## Oryza sativa Os05g0543700 – Os05g0543700 protein

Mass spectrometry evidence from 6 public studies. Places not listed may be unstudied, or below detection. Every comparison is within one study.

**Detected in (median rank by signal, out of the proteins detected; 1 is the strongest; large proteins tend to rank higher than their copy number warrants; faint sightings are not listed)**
- seed — rank 1300 of 6000 (1 study)
- seedling — rank 1100 of 4200 (1 study)
- shoot (Oryza sativa with Rhizoctonia solani) — rank 1400 of 4300 (1 study)
- shoot — rank 1400 of 4300 (1 study)
- leaf — rank 2100 of 7700 (4 studies, 1100 to 6900)

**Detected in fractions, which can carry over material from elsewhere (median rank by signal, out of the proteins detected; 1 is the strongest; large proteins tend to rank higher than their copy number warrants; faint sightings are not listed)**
- shoot, extracellular vesicles (Oryza sativa with Rhizoctonia solani) — rank 870 of 3300 (1 study)
- shoot, extracellular vesicles — rank 960 of 3900 (1 study)

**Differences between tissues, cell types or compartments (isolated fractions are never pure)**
- Oryza sativa; seed vs leaf: 2.2-fold higher (n=3)